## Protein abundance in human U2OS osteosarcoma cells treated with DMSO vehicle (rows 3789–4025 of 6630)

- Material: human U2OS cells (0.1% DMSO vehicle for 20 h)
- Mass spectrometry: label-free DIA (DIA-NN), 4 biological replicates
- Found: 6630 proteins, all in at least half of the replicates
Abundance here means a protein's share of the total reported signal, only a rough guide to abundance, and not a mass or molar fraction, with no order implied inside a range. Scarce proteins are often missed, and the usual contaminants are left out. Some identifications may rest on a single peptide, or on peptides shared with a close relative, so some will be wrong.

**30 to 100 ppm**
- ACAP2
- AKR1C3
- ANXA8L1
- ARAP1
- AXL
- BCL10
- BCL9L
- BCS1L
- CCDC50
- CCS
- CDC16
- CIAO2A
- CLPTM1L
- CMTM6
- CNOT10
- CNOT7
- COPRS
- CSDC2
- CSNK2A1
- CYBRD1
- DCTN5
- DGAT1
- DHRS4
- EIF2D
- EIF4E2
- EIF4G3
- FMR1
- FNDC3A
- GATAD2A
- GLIPR1
- GPR39
- HDDC2
- HIKESHI
- ISCA2
- KIF22
- KYAT1
- LBH
- LRRC8A
- LYRM7
- MAN2A1
- MARK2
- MAZ
- MDN1
- MED16
- MEPCE
- METTL13
- METTL3
- MLLT1
- MTOR
- NACC1
- NDUFAF4
- NHEJ1
- NOP9
- NSD3
- NSUN5
- NT5C3A
- NUDT16
- NUDT3
- OAS3
- PAF1
- PAIP2
- PARP12
- PCM1
- PDCL
- PHC2
- PMM1
- POLD2
- POLDIP2
- PPFIA1
- PPP4R2
- PPP4R3A
- PRMT6
- PROSER2
- QRSL1
- QSOX2
- RAPH1
- RBM34
- RETSAT
- RNF25
- RPE
- RPTOR
- RTN2
- SACS
- SBNO1
- SEC24B
- SLC12A4
- SLC5A3
- SMIM12
- SNRNP27
- SPART
- SPOUT1
- STAG1
- SUGP2
- TGFB1I1
- TMEM263
- TRAPPC5
- TRIM16
- TRMT6
- TRUB1
- TXNL4B
- VCPIP1
- WDR76
- ZDHHC20

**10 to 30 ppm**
- ABHD11
- AGRN
- AK4
- ALKBH5
- AP2A2
- ARFIP2
- ARHGAP35
- ARIH2
- ARMH3
- BECN1
- BRAP
- BRCC3
- C15orf40
- CBX2
- CC2D1B
- CCDC90B
- CDC34
- CEMIP2
- CHAC2
- CKAP2
- CLCC1
- COA5
- COG1
- COL12A1
- COPS7A
- CPD
- CPS1
- CRYBB1
- DDX10
- DDX49
- DDX51
- DIP2B
- DNAJC1
- DNAL1
- DVL2
- DVL3
- EFEMP1
- EMSY
- ERCC2
- ERF
- EXOC6B
- FAM107B
- GEMIN4
- GET4
- GINS3
- GNB1L
- GTF2H1
- HACL1
- HGH1
- HLTF
- HOOK3
- HPF1
- HYPK
- IFIT5
- INTS11
- INTS6
- IREB2
- KIF13B
- KIF1B
- KLF5
- KMT2A
- KTI12
- KYAT3
- LAMB3
- LGALSL
- LIG4
- LRCH3
- LYRM4
- MAOA
- MAP2K4
- MARCHF5
- MED6
- MINPP1
- MIOS
- MIS18A
- MNAT1
- MRPL10
- MRPL57
- MTERF4
- NFKBIB
- NOL10
- NOL3
- NRM
- OGDHL
- P2RX4
- PAAF1
- PI4KA
- PIGK
- PIK3C3
- PIK3R4
- PKLR
- PPP2R5A
- PPP3CC
- PRP4K
- PSEN1
- PTAR1
- PTP4A2
- PTPN14
- RAB11FIP1
- RAB6B
- RAB8A
- RABEP2
- RANBP9
- RASSF7
- RBM5
- RHPN2
- RIPK1
- RNASEH2B
- RNF213
- RPP38
- SDF2
- SLC35F2
- SMG1
- SNIP1
- SPAST
- SREK1
- SUDS3
- SYAP1
- TBC1D10B
- THOC2
- TIMM22
- TIMM29
- TMF1
- TSPAN14
- TUBGCP6
- TUSC3
- UBE2G1
- UBE2H
- UBE4A
- UXS1
- WDR13
- XRCC4
- ZNF598
- ZNF609